Title: Saccharomyces cerevisiae Cargo-transport protein YPP1 (YPP1) [P46951]

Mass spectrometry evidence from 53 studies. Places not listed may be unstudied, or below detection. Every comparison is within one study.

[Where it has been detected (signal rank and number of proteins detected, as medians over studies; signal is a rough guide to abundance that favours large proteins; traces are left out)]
  cultured cells  #1900 of 3700 (45 studies, middle half 1700 to 2200)

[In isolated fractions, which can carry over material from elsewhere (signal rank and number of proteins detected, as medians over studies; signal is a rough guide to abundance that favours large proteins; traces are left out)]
  cultured cells, crude membranes  #480 of 3500 (1 study)
  cultured cells, ribosomes  #420 of 1900 (1 study)
  cultured cells, carbonate-washed membranes  #590 of 2900 (1 study)
  cultured cells, chromatin  #1200 of 4300 (2 studies, 1100 to 1400)

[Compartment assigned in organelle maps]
  endoplasmic reticulum (UniProt gives cytoplasmic granule and cell membrane)  yeast cells

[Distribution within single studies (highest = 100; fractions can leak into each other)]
  fractions of cultured cells: ER membranes, Rtn1 immunoisolation 100, crude membranes 73, carbonate-washed membranes 66, whole 48
  fractions of cultured cells: 1,000 g pellet 100, 3,000 g pellet 90, 6,000 g pellet 80, 12,000 g pellet 58, down to 24,000 g pellet 7

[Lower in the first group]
  Saccharomyces cerevisiae cells | 42 °C for 60 min vs 25 °C, wild type | quantified only in WT soluble 25C (n=3)
  clarified lysate of Saccharomyces cerevisiae BY4742 cells from log-phase culture | desiccated and rehydrated soluble fraction vs total lysate | 2.4x (n=3)

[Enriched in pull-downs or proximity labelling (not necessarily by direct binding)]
  anti-HA pull-downs from Saccharomyces cerevisiae cell lysates | HA-PUB1 WT pull-down vs background control pull-down | 3.5x (n=5)
  cobalt-affinity pull-downs from UV-irradiated Saccharomyces cerevisiae W303 cells | His-Hsc82 pull-down vs untagged strain pull-down | 3.7x (n=3)

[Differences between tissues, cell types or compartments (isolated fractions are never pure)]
  high-speed sedimentation fractions of cross-linked lysate of Saccharomyces cerevisiae cells expressing Myc-tagged Tpk3 | pellet vs supernatant fraction, unstressed | quantified only in pellet unstressed (n=3)